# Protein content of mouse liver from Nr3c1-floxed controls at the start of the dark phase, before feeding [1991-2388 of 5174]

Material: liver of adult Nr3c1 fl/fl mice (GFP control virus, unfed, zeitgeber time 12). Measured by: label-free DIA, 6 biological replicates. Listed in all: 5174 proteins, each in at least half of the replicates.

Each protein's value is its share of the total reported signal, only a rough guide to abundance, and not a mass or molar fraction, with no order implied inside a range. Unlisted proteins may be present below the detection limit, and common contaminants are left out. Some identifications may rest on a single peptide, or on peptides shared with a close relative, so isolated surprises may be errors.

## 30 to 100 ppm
gene	protein_id	name
Abca6	Q8K441	ATP-binding cassette sub-family A member 6
Abcb10	Q9JI39	ATP-binding cassette sub-family B member 10, mitochondrial
Abcc1	O35379	Multidrug resistance-associated protein 1
Abhd16a	Q9Z1Q2	Phosphatidylserine lipase ABHD16A
Abraxas2	Q3TCJ1	BRISC complex subunit Abraxas 2
Acss3	Q14DH7	Acyl-CoA synthetase short-chain family member 3, mitochondrial
Actr1b	Q8R5C5	Beta-centractin
Adss1	P28650	Adenylosuccinate synthetase isozyme 1
Agfg2	Q80WC7	Arf-GAP domain and FG repeat-containing protein 2
Ahsa2	Q8N9S3	Activator of 90 kDa heat shock protein ATPase homolog 2
Akap1	O08715	A-kinase anchor protein 1, mitochondrial
Alcam	Q61490	CD166 antigen
Ankrd17	Q99NH0	Ankyrin repeat domain-containing protein 17
Anxa11	P97384	Annexin A11
Ap1g1	P22892	AP-1 complex subunit gamma-1
Ap1s1	P61967	AP-1 complex subunit sigma-1A
Ap3b1	Q9Z1T1	AP-3 complex subunit beta-1
Api5	O35841	Apoptosis inhibitor 5
Apip	Q9WVQ5	Methylthioribulose-1-phosphate dehydratase
Arap3	Q8R5G7	Arf-GAP with Rho-GAP domain, ANK repeat and PH domain-containing protein 3
Arhgap6	O54834	Rho GTPase-activating protein 6
Arhgef1	Q61210	Rho guanine nucleotide exchange factor 1
Arl6ip5	Q8R5J9	PRA1 family protein 3
Arpc2	Q9CVB6	Actin-related protein 2/3 complex subunit 2
Arsb	P50429	Arylsulfatase B
Asph	Q8BSY0	Aspartyl/asparaginyl beta-hydroxylase
Atp13a1	Q9EPE9	Endoplasmic reticulum transmembrane helix translocase
Atp6v1e1	P50518	V-type proton ATPase subunit E 1
Atp6v1g1	Q9CR51	V-type proton ATPase subunit G 1
Azgp1	Q64726	Zinc-alpha-2-glycoprotein
Baiap2	Q8BKX1	BAR/IMD domain-containing adapter protein 2
Baz1b	Q9Z277	Tyrosine-protein kinase BAZ1B
Bclaf1	Q8K019	Bcl-2-associated transcription factor 1
Bola1	Q9D8S9	BolA-like protein 1
Bri3bp	Q8BXV2	BRI3-binding protein
Btd	Q8CIF4	Biotinidase
C2cd2	E9Q3C1	C2 domain-containing protein 2
C8g	Q8VCG4	Complement component C8 gamma chain
Ca2	P00920	Carbonic anhydrase 2
Ca8	P28651	Carbonic anhydrase-related protein
Cacybp	Q9CXW3	Calcyclin-binding protein
Cbx1	P83917	Chromobox protein homolog 1
Ccdc25	Q78PG9	Coiled-coil domain-containing protein 25
Cd38	P56528	ADP-ribosyl cyclase/cyclic ADP-ribose hydrolase 1
Cd47	Q61735	Leukocyte surface antigen CD47
Cdh2	P15116	Cadherin-2
Cfh	P06909	Complement factor H
Chmp2a	Q9DB34	Charged multivesicular body protein 2a
Chmp4b	Q9D8B3	Charged multivesicular body protein 4b
Cisd3	B1AR13	CDGSH iron-sulfur domain-containing protein 3, mitochondrial
Ckap4	Q8BMK4	Cytoskeleton-associated protein 4
Clmn	Q8C5W0	Calmin
Clpb	Q60649	Mitochondrial disaggregase
Clu	Q06890	Clusterin
Cmc1	Q9CPZ8	COX assembly mitochondrial protein homolog
Coa7	Q921H9	Cytochrome c oxidase assembly factor 7
Cog5	Q8C0L8	Conserved oligomeric Golgi complex subunit 5
Col18a1	P39061	Collagen alpha-1(XVIII) chain
Copg2	Q9QXK3	Coatomer subunit gamma-2
Cops2	P61202	COP9 signalosome complex subunit 2
Cops5	O35864	COP9 signalosome complex subunit 5
Coq7	P97478	NADPH-dependent 3-demethoxyubiquinone 3-hydroxylase, mitochondrial
Cox17	P56394	Cytochrome c oxidase copper chaperone
Cox20	Q9D7J4	Cytochrome c oxidase assembly protein COX20, mitochondrial
Cox7a2l	Q61387	Cytochrome c oxidase subunit 7A2-like, mitochondrial
Cpa1	Q7TPZ8	Carboxypeptidase A1
Cr1l	Q64735	Complement component receptor 1-like protein
Crkl	P47941	Crk-like protein
Csnk2a1	Q60737	Casein kinase II subunit alpha
Ctsf	Q9R013	Cathepsin F
Cul1	Q9WTX6	Cullin-1
Cyfip1	Q7TMB8	Cytoplasmic FMR1-interacting protein 1
Cyp2c38	P56655	Cytochrome P450 2C38
Cyp7a1	Q64505	Cytochrome P450 7A1
Cyp7b1	Q60991	Cytochrome P450 7B1
Czib	Q8BHG2	CXXC motif containing zinc binding protein
Dap3	Q9ER88	Small ribosomal subunit protein mS29
Dbp	Q60925	D site-binding protein
Dcaf8	Q8N7N5	DDB1- and CUL4-associated factor 8
Dctn2	Q99KJ8	Dynactin subunit 2
Ddx17	Q501J6	Probable ATP-dependent RNA helicase DDX17
Ddx49	Q4FZF3	Probable ATP-dependent RNA helicase DDX49
Deptor	Q570Y9	DEP domain-containing mTOR-interacting protein
Dhrs11	Q3U0B3	Dehydrogenase/reductase SDR family member 11
Dhrs7	Q9CXR1	Dehydrogenase/reductase SDR family member 7
Dhrs7b	Q99J47	Dehydrogenase/reductase SDR family member 7B
Diablo	Q9JIQ3	Diablo IAP-binding mitochondrial protein
Dnttip2	Q8R2M2	Deoxynucleotidyltransferase terminal-interacting protein 2
Dph5	Q9CWQ0	Diphthine methyl ester synthase
Dync1i2	O88487	Cytoplasmic dynein 1 intermediate chain 2
Edf1	Q9JMG1	Endothelial differentiation-related factor 1
Eea1	Q8BL66	Early endosome antigen 1
Efr3a	Q8BG67	Protein EFR3 homolog A
Ehd1	Q9WVK4	EH domain-containing protein 1
Eif3g	Q9Z1D1	Eukaryotic translation initiation factor 3 subunit G
Eif3k	Q9DBZ5	Eukaryotic translation initiation factor 3 subunit K
Eif4g2	Q62448	Eukaryotic translation initiation factor 4 gamma 2
Eif5b	Q05D44	Eukaryotic translation initiation factor 5B
Elovl2	Q9JLJ4	Very long chain fatty acid elongase 2
Emc4	Q9CZX9	ER membrane protein complex subunit 4
Emc7	Q9EP72	Endoplasmic reticulum membrane protein complex subunit 7
Erg28	Q9ERY9	Ergosterol biosynthetic protein 28 homolog
Ero1a	Q8R180	ERO1-like protein alpha
F2	P19221	Prothrombin
Fam136a	Q9CR98	Protein FAM136A
Fbxo22	Q78JE5	F-box only protein 22
Fdft1	P53798	Squalene synthase
Fga	E9PV24	Fibrinogen alpha chain
Fkbp11	Q9D1M7	Peptidyl-prolyl cis-trans isomerase FKBP11
Fndc3a	Q8BX90	Fibronectin type-III domain-containing protein 3A
Galk2	Q68FH4	N-acetylgalactosamine kinase
Gar1	Q9CY66	H/ACA ribonucleoprotein complex subunit 1
Gas2	P11862	Growth arrest-specific protein 2
Gfus	P23591	GDP-L-fucose synthase
Glb1	P23780	Beta-galactosidase
Gmppa	Q922H4	Mannose-1-phosphate guanylyltransferase regulatory subunit alpha
Gna13	P27601	Guanine nucleotide-binding protein subunit alpha-13
Gorasp2	Q99JX3	Golgi reassembly-stacking protein 2
Gpcpd1	Q8C0L9	Glycerophosphocholine phosphodiesterase GPCPD1
Hacd2	Q9D3B1	Very-long-chain (3R)-3-hydroxyacyl-CoA dehydratase 2
Hexa	P29416	Beta-hexosaminidase subunit alpha
Hexb	P20060	Beta-hexosaminidase subunit beta
Hk2	O08528	Hexokinase-2
Htra2	Q9JIY5	Serine protease HTRA2, mitochondrial
Ifi35	Q9D8C4	Interferon-induced 35 kDa protein homolog
Ifitm3	Q9CQW9	Interferon-induced transmembrane protein 3
Igkv6-17	P01633	Immunoglobulin kappa chain variable 6-17
Inhca	Q9DBD0	Inhibitor of carbonic anhydrase
Iqgap1	Q9JKF1	Ras GTPase-activating-like protein IQGAP1
Irak4	Q8R4K2	Interleukin-1 receptor-associated kinase 4
Isca2	Q9DCB8	Iron-sulfur cluster assembly 2 homolog, mitochondrial
Ist1	Q9CX00	IST1 homolog
Kif13a	Q9EQW7	Kinesin-like protein KIF13A
Kif5b	Q61768	Kinesin-1 heavy chain
Klhl15	A2AAX3	Kelch-like protein 15
L3hypdh	Q9CXA2	Trans-L-3-hydroxyproline dehydratase
Lamtor3	O88653	Ragulator complex protein LAMTOR3
Larp1	Q6ZQ58	La-related protein 1
Ldah	Q8BVA5	Lipid droplet-associated hydrolase
Lima1	Q9ERG0	LIM domain and actin-binding protein 1
Lmf1	Q3U3R4	Lipase maturation factor 1
Lrrc47	Q505F5	Leucine-rich repeat-containing protein 47
Lsm2	O35900	U6 snRNA-associated Sm-like protein LSm2
Lsm5	P62322	U6 snRNA-associated Sm-like protein LSm5
Luc7l	Q9CYI4	Putative RNA-binding protein Luc7-like 1
Lum	P51885	Lumican
Lyn	P25911	Tyrosine-protein kinase Lyn
Maip1	Q8BHE8	m-AAA protease-interacting protein 1, mitochondrial
Map2k2	Q63932	Dual specificity mitogen-activated protein kinase kinase 2
Map4	P27546	Microtubule-associated protein 4
Mapre1	Q61166	Microtubule-associated protein RP/EB family member 1
Memo1	Q91VH6	Protein MEMO1
Mix23	Q8R3Q6	Protein MIX23
Mmaa	Q8C7H1	Methylmalonic aciduria type A homolog, mitochondrial
Mmgt1	Q8K273	ER membrane protein complex subunit 5
Mob1a	Q921Y0	MOB kinase activator 1A
Mocs1	Q5RKZ7	Molybdenum cofactor biosynthesis protein 1
Mpp1	P70290	55 kDa erythrocyte membrane protein
Mrpl11	Q9CQF0	Large ribosomal subunit protein uL11m
Mrpl15	Q9CPR5	Large ribosomal subunit protein uL15m
Mrpl17	Q9D8P4	Large ribosomal subunit protein bL17m
Mrpl21	Q9D1N9	Large ribosomal subunit protein bL21m
Mrpl23	O35972	Large ribosomal subunit protein uL23m
Mrpl24	Q9CQ06	Large ribosomal subunit protein uL24m
Mrpl37	Q921S7	Large ribosomal subunit protein mL37
Mrpl38	Q8K2M0	Large ribosomal subunit protein mL38
Mrpl9	Q99N94	Large ribosomal subunit protein bL9m
Mrps14	Q9CR88	Small ribosomal subunit protein uS14m
Mrps15	Q9DC71	Small ribosomal subunit protein uS15m
Mrps18a	Q99N85	Large ribosomal subunit protein mL66
Mrps22	Q9CXW2	Small ribosomal subunit protein mS22
Mrps26	Q80ZS3	Small ribosomal subunit protein mS26
Mrps33	Q9D2R8	Small ribosomal subunit protein mS33
Mrrf	Q9D6S7	Ribosome-recycling factor, mitochondrial
mt-Co3	P00416	Cytochrome c oxidase subunit 3
mt-Nd2	P03893	NADH-ubiquinone oxidoreductase chain 2
Mtfp1	Q9CRB8	Mitochondrial fission process protein 1
Mtnd4	P03911	NADH-ubiquinone oxidoreductase chain 4
Mtss1	Q8R1S4	Protein MTSS 1
Mybbp1a	Q7TPV4	Myb-binding protein 1A
Myo18a	Q9JMH9	Unconventional myosin-XVIIIa
Myo6	Q64331	Unconventional myosin-VI
Naa50	Q6PGB6	N-alpha-acetyltransferase 50
Nap1l4	Q78ZA7	Nucleosome assembly protein 1-like 4
Nat2	P50295	Arylamine N-acetyltransferase 2
Nat8f5	Q9QXS8	Probable N-acetyltransferase family 8 member 5
Ncoa5	Q91W39	Nuclear receptor coactivator 5
Necap1	Q9CR95	Adaptin ear-binding coat-associated protein 1
Nedd4	P46935	E3 ubiquitin-protein ligase NEDD4
Nfia	Q02780	Nuclear factor 1 A-type
Nme3	Q9WV85	Nucleoside diphosphate kinase 3
Nmt1	O70310	Glycylpeptide N-tetradecanoyltransferase 1
Nop56	Q9D6Z1	Nucleolar protein 56
Npc1	O35604	NPC intracellular cholesterol transporter 1
Nploc4	P60670	Nuclear protein localization protein 4 homolog
Nras	P08556	GTPase NRas
Nucb2	P81117	Nucleobindin-2
Nucks1	Q80XU3	Nuclear ubiquitous casein and cyclin-dependent kinase substrate 1
Nudt21	Q9CQF3	Cleavage and polyadenylation specificity factor subunit 5
Nudt5	Q9JKX6	ADP-sugar pyrophosphatase
Otub1	Q7TQI3	Ubiquitin thioesterase OTUB1
Oxa1l	Q8BGA9	Mitochondrial inner membrane protein OXA1L
Pabpn1	Q8CCS6	Polyadenylate-binding protein 2
Paqr9	Q6TCG2	Membrane progesterone receptor epsilon
Pcnp	Q6P8I4	PEST proteolytic signal-containing nuclear protein
Pdcd5	P56812	Programmed cell death protein 5
Pdhx	Q8BKZ9	Pyruvate dehydrogenase protein X component, mitochondrial
Pdk2	Q9JK42	[Pyruvate dehydrogenase (acetyl-transferring)] kinase isozyme 2, mitochondrial
Pex11g	Q6P6M5	Peroxisomal membrane protein 11C
Pex19	Q8VCI5	Peroxisomal biogenesis factor 19
Pex5	O09012	Peroxisomal targeting signal 1 receptor
Pgm3	Q9CYR6	Phosphoacetylglucosamine mutase
Plaa	P27612	Phospholipase A-2-activating protein
Plbd1	Q8VCI0	Phospholipase B-like 1
Pnpt1	Q8K1R3	Polyribonucleotide nucleotidyltransferase 1, mitochondrial
Polr1a	O35134	DNA-directed RNA polymerase I subunit RPA1
Ppm1a	P49443	Protein phosphatase 1A
Ppm1k	Q8BXN7	Protein phosphatase Mn(2+)-dependent 1K
Prkra	Q9WTX2	Interferon-inducible double-stranded RNA-dependent protein kinase activator A
Prpf18	Q8BM39	Pre-mRNA-splicing factor 18
Prpf8	Q99PV0	Pre-mRNA-processing-splicing factor 8
Prpsap2	Q8R574	Phosphoribosyl pyrophosphate synthase-associated protein 2
Ptgr1	Q91YR9	Prostaglandin reductase 1
Ptpn6	P29351	Tyrosine-protein phosphatase non-receptor type 6
Ptpra	P18052	Receptor-type tyrosine-protein phosphatase alpha
Ptprg	Q05909	Receptor-type tyrosine-protein phosphatase gamma
Ptrh2	Q8R2Y8	Peptidyl-tRNA hydrolase 2, mitochondrial
Puf60	Q3UEB3	Poly(U)-binding-splicing factor PUF60
Pyroxd2	Q3U4I7	Pyridine nucleotide-disulfide oxidoreductase domain-containing protein 2
Q5EBG8	Q5EBG8	Uncharacterized protein C1orf50 homolog
Rab17	P35292	Ras-related protein Rab-17
Rab9a	Q9R0M6	Ras-related protein Rab-9A
Ranbp2	Q9ERU9	E3 SUMO-protein ligase RanBP2
Rbm3	O89086	RNA-binding protein 3
Rbmxl1	Q91VM5	RNA binding motif protein, X-linked-like-1
Rbp1	Q00915	Retinol-binding protein 1
Rbpms	Q9WVB0	RNA-binding protein with multiple splicing
Retsat	Q64FW2	All-trans-retinol 13,14-reductase
Rhog	P84096	Rho-related GTP-binding protein RhoG
Rhot1	Q8BG51	Mitochondrial Rho GTPase 1
Rhot2	Q8JZN7	Mitochondrial Rho GTPase 2
Rnf213	E9Q555	E3 ubiquitin-protein ligase RNF213
Rnps1	Q99M28	RNA-binding protein with serine-rich domain 1
Rsl1d1	Q8BVY0	Ribosomal L1 domain-containing protein 1
Rtn1	Q8K0T0	Reticulon-1
S100a13	P97352	Protein S100-A13
Samhd1	Q60710	Deoxynucleoside triphosphate triphosphohydrolase SAMHD1
Sap18	O55128	Histone deacetylase complex subunit SAP18
Sc5d	O88822	Lathosterol oxidase
Scaf1	Q5U4C3	Splicing factor, arginine/serine-rich 19
Sco1	Q5SUC9	Protein SCO1 homolog, mitochondrial
Scrn3	Q3TMH2	Secernin-3
Sec16b	Q91XT4	Protein transport protein Sec16B
Sec62	Q8BU14	Translocation protein SEC62
Selenot	P62342	Thioredoxin reductase-like selenoprotein T
Serpina1e	Q00898	Alpha-1-antitrypsin 1-5
Set	Q9EQU5	Protein SET
Sf3b3	Q921M3	Splicing factor 3B subunit 3
Sgpl1	Q8R0X7	Sphingosine-1-phosphate lyase 1
Sh3bgrl3	Q91VW3	SH3 domain-binding glutamic acid-rich-like protein 3
Sirt3	Q8R104	NAD-dependent protein deacetylase sirtuin-3
Sirt5	Q8K2C6	NAD-dependent protein deacylase sirtuin-5, mitochondrial
Slc25a16	Q8C0K5	Solute carrier family 25 member 16
Slc25a45	Q8CFJ7	Solute carrier family 25 member 45
Slc38a4	Q8R1S9	Sodium-coupled neutral amino acid transporter 4
Slc6a12	P31651	Sodium- and chloride-dependent betaine transporter
Slco1a4	Q9EP96	Solute carrier organic anion transporter family member 1A4
Snap47	Q8R570	Synaptosomal-associated protein 47
Snf8	Q9CZ28	Vacuolar-sorting protein SNF8
Snrnp200	Q6P4T2	U5 small nuclear ribonucleoprotein 200 kDa helicase
Snrnp70	Q62376	U1 small nuclear ribonucleoprotein 70 kDa
Snrpa1	P57784	U2 small nuclear ribonucleoprotein A'
Snrpb/Snrpn	P27048	Small nuclear ribonucleoprotein-associated protein B
Srp9	P49962	Signal recognition particle 9 kDa protein
Srr	Q9QZX7	Serine racemase
Srrt	Q99MR6	Serrate RNA effector molecule homolog
Stab2	Q8R4U0	Stabilin-2
Steap3	Q8CI59	Metalloreductase STEAP3
Stim1	P70302	Stromal interaction molecule 1
Sts	P50427	Steryl-sulfatase
Sugct	Q7TNE1	Succinyl-CoA:glutarate CoA-transferase
Sult1c2	Q9D939	Sulfotransferase 1C2
Synj2bp	Q9D6K5	Synaptojanin-2-binding protein
Tagln2	Q9WVA4	Transgelin-2
Tagln3	Q9R1Q8	Transgelin-3
Tango2	P54797	Transport and Golgi organization 2 homolog
Tars2	Q3UQ84	Threonine--tRNA ligase, mitochondrial
Tbca	P48428	Tubulin-specific chaperone A
Tbl2	Q9R099	Transducin beta-like protein 2
Tex2	Q6ZPJ0	Testis-expressed protein 2
Tial1	P70318	Nucleolysin TIAR
Timm13	P62075	Mitochondrial import inner membrane translocase subunit Tim13
Timm22	Q9CQ85	Mitochondrial import inner membrane translocase subunit Tim22
Tinagl1	Q99JR5	Tubulointerstitial nephritis antigen-like
Tjp2	Q9Z0U1	Tight junction protein 2
Tln2	Q71LX4	Talin-2
Tmem254	P0DN89	Transmembrane protein 254
Tmem256	Q5F285	Transmembrane protein 256
Tmem38b	Q9DAV9	Trimeric intracellular cation channel type B
Tmem97	Q8VD00	Sigma intracellular receptor 2
Tmx1	Q8VBT0	Thioredoxin-related transmembrane protein 1
Tmx2	Q9D710	Thioredoxin-related transmembrane protein 2
Tollip	Q9QZ06	Toll-interacting protein
Tpd52l2	Q9CYZ2	Tumor protein D54
Tra2b	P62996	Transformer-2 protein homolog beta
Tram1	Q91V04	Translocating chain-associated membrane protein 1
Trappc3	O55013	Trafficking protein particle complex subunit 3
Trim28	Q62318	Transcription intermediary factor 1-beta
Tsfm	Q9CZR8	Elongation factor Ts, mitochondrial
Tspan31	Q9CQ88	Tetraspanin-31
Tspan9	Q8BJU2	Tetraspanin-9
Txn2	P97493	Thioredoxin, mitochondrial
Txndc15	Q6P6J9	Thioredoxin domain-containing protein 15
Tymp	Q99N42	Thymidine phosphorylase
Uap1l1	Q3TW96	UDP-N-acetylhexosamine pyrophosphorylase-like protein 1
Ube2i	P63280	SUMO-conjugating enzyme UBC9
Ubfd1	Q78JW9	Ubiquitin domain-containing protein UBFD1
Ubqln1	Q8R317	Ubiquilin-1
Ubxn1	Q922Y1	UBX domain-containing protein 1
Ubxn4	Q8VCH8	UBX domain-containing protein 4
Uchl5	Q9WUP7	Ubiquitin carboxyl-terminal hydrolase isozyme L5
Ufc1	Q9CR09	Ubiquitin-fold modifier-conjugating enzyme 1
Umps	P13439	Uridine 5'-monophosphate synthase
Utp14b	Q6EJB6	U3 small nucleolar RNA-associated protein 14 homolog B
Vkorc1l1	Q6TEK5	Vitamin K epoxide reductase complex subunit 1-like protein 1
Vps33a	Q9D2N9	Vacuolar protein sorting-associated protein 33A
Yars2	Q8BYL4	Tyrosine--tRNA ligase, mitochondrial
Yipf5	Q9EQQ2	Protein YIPF5
Zc3hav1	Q3UPF5	Zinc finger CCCH-type antiviral protein 1
Zmpste24	Q80W54	CAAX prenyl protease 1 homolog
Zmynd11	Q8R5C8	Zinc finger MYND domain-containing protein 11

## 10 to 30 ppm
symbol	protein_id	description
Ap4b1	Q9WV76	AP-4 complex subunit beta-1
Arl3	Q9WUL7	ADP-ribosylation factor-like protein 3
Arpp19	P56212	cAMP-regulated phosphoprotein 19
B3gat3	P58158	Galactosylgalactosylxylosylprotein 3-beta-glucuronosyltransferase 3
Bola2	Q8BGS2	BolA-like protein 2
Cad	B2RQC6	Multifunctional protein CAD
Chmp5	Q9D7S9	Charged multivesicular body protein 5
Chordc1	Q9D1P4	Cysteine and histidine-rich domain-containing protein 1
Ckb	Q04447	Creatine kinase B-type
Ctnna2	Q61301	Catenin alpha-2
Ctsl	P06797	Procathepsin L
Des	P31001	Desmin
Dnm3	Q8BZ98	Dynamin-3
Drg2	Q9QXB9	Developmentally-regulated GTP-binding protein 2
Dsg2	O55111	Desmoglein-2
Eloc	P83940	Elongin-C
Emc3	Q99KI3	ER membrane protein complex subunit 3
Epb41	P48193	Protein 4.1
Ero1b	Q8R2E9	ERO1-like protein beta
Ezr	P26040	Ezrin
Fbxo30	Q8BJL1	F-box only protein 30
Fbxw11	Q5SRY7	F-box/WD repeat-containing protein 11
Fgb	Q8K0E8	Fibrinogen beta chain
Fkbp8	O35465	Peptidyl-prolyl cis-trans isomerase FKBP8
Fxr2	Q9WVR4	RNA-binding protein FXR2
Gnai3	Q9DC51	Guanine nucleotide-binding protein G(i) subunit alpha-3
Hnf4a	P49698	Hepatocyte nuclear factor 4-alpha
Ighg1	P01868	Ig gamma-1 chain C region secreted form
Inpp5f	Q8CDA1	Phosphatidylinositide phosphatase SAC2
Ipo7	Q9EPL8	Importin-7
Lpp	Q8BFW7	Lipoma-preferred partner homolog
Mcfd2	Q8K5B2	Multiple coagulation factor deficiency protein 2 homolog
Mrpl12	Q9DB15	Large ribosomal subunit protein bL12m
Mrpl22	Q8BU88	Large ribosomal subunit protein uL22m
Mrpl50	Q8VDT9	Large ribosomal subunit protein mL50
Mtco1	P00397	Cytochrome c oxidase subunit 1
Myom1	Q62234	Myomesin-1
Ndufb9	Q9CQJ8	NADH dehydrogenase [ubiquinone] 1 beta subcomplex subunit 9
Nfs1	Q9Z1J3	Cysteine desulfurase
Nudt8	Q9CR24	Mitochondrial coenzyme A diphosphatase NUDT8
Ociad2	Q9D8W7	OCIA domain-containing protein 2
P01746	P01746	Ig heavy chain V region 93G7
Pafah1b1	P63005	Platelet-activating factor acetylhydrolase IB subunit beta
Pam16	Q9CQV1	Mitochondrial import inner membrane translocase subunit TIM16
Pea15	Q62048	Astrocytic phosphoprotein PEA-15
Pex16	Q91XC9	Peroxisomal membrane protein PEX16
Pfkp	Q9WUA3	ATP-dependent 6-phosphofructokinase, platelet type
Pin4	Q9CWW6	Peptidyl-prolyl cis-trans isomerase NIMA-interacting 4
Pnpla2	Q8BJ56	Patatin-like phospholipase domain-containing protein 2
Pon2	Q62086	Serum paraoxonase/arylesterase 2
Pqbp1	Q91VJ5	Polyglutamine-binding protein 1
Prkag1	O54950	5'-AMP-activated protein kinase subunit gamma-1
Ptpa	P58389	Serine/threonine-protein phosphatase 2A activator
Pym1	Q8CHP5	Partner of Y14 and mago
S100a6	P14069	Protein S100-A6
Sirt2	Q8VDQ8	NAD-dependent protein deacetylase sirtuin-2
Slc2a9	Q3T9X0	Solute carrier family 2, facilitated glucose transporter member 9
Sntb2	Q61235	Beta-2-syntrophin
Stx7	O70439	Syntaxin-7
Tbcb	Q9D1E6	Tubulin-folding cofactor B
Tm9sf2	P58021	Transmembrane 9 superfamily member 2
Tmem126a	Q9D8Y1	Transmembrane protein 126A
Tnks1bp1	P58871	182 kDa tankyrase-1-binding protein
Tpk1	Q9R0M5	Thiamine pyrophosphokinase 1
Ubap2l	Q80X50	Ubiquitin-associated protein 2-like
Ubl5	Q9EPV8	Ubiquitin-like protein 5
Ufsp2	Q99K23	Ufm1-specific protease 2